# Drosophila melanogaster Ptcd3 – Small ribosomal subunit protein mS39

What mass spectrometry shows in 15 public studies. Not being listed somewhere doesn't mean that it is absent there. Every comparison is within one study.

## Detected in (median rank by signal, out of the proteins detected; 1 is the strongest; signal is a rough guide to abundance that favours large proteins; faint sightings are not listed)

flight muscle: no. 310 of 2200 (1 study)
embryo: no. 780 of 1600 (1 study)
whole body: no. 1500 of 4900 (2 studies, 910 to 2200)
prepupa: no. 2200 of 6900 (1 study)
S2R+ cells: no. 1800 of 4200 (1 study)
larva: no. 2000 of 5100 (2 studies, 1500 to 2500)
head: no. 2400 of 5800 (2 studies, 2000 to 2700)
testis: no. 2800 of 5700 (1 study)

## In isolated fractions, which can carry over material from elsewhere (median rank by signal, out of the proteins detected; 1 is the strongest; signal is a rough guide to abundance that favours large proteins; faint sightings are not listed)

L2-4 cells, membranes: no. 970 of 3900 (1 study)
L2-4 cells, final pellet: no. 900 of 3300 (1 study)
Kc167 cells, nucleus: no. 950 of 3600 (1 study)

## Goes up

P. entomophila infection (6 h) vs uninfected — dissected guts of adult male Drosophila melanogaster — 1.6× (n=5)
P. entomophila infection (16 h) vs uninfected — dissected guts of adult female Drosophila melanogaster — 1.6× (n=5)

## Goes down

salm knockdown vs wild type — indirect flight muscles of adult Drosophila melanogaster — 1.8× (n=2)

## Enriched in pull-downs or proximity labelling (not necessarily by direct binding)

GFP-Aub pull-down in oskar mutant embryos vs GFP alone — anti-GFP pull-downs from 0-2 h Drosophila melanogaster embryos expressing cytoplasmic GFP — 2.8× (n=4)
UV crosslinked vs non-crosslinked — oligo-dT polyA+ RNA pull-downs from Drosophila S2 cells — 7.7× (n=3)

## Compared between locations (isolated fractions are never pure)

jump muscle vs flight muscle — Drosophila melanogaster — 4.2× lower (n=2)